**Pseudomonas aeruginosa phhB Pterin-4-alpha-carbinolamine dehydratase [P43335]**

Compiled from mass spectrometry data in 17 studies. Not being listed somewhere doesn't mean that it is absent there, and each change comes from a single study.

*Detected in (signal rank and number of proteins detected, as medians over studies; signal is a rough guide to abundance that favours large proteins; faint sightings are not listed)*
cultured cells [no. 300 of 2500 (12 studies, middle half 140 to 410)]
cultured cells (Pseudomonas aeruginosa with Pseudomonas phage phiKZ) [no. 710 of 3000 (2 studies, 400 to 1000)]
cultured cells (Pseudomonas aeruginosa with Pseudomonas phage WCHPA-P1) [no. 1200 of 3400 (1 study)]
intracellular in epithelial cells (Pseudomonas aeruginosa with Homo sapiens) [no. 1700 of 4200 (1 study)]

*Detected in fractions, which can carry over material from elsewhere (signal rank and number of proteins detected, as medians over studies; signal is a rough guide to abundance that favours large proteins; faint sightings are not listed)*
cultured cells, membranes [no. 150 of 3600 (1 study)]
cultured cells, soluble fraction [no. 220 of 2200 (1 study)]

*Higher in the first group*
Pseudomonas aeruginosa clinical isolate LESB58 grown in cation-adjusted Mueller-Hinton broth; hydrogen peroxide (2 h) vs untreated 2 h control: 1.5x (n=4)

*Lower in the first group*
Pseudomonas aeruginosa clinical isolate LESB58 grown in cation-adjusted Mueller-Hinton broth; carbenicillin (4 h) vs untreated 4 h control: 1.9x (n=4)

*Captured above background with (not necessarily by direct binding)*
pull-downs from Pseudomonas aeruginosa PAO1 lysate with immobilized DXPS-ABP 1 adducts; DXPS-ABP 1 adduct pull-down vs biotin control: 2.2x (n=3, technical repeats)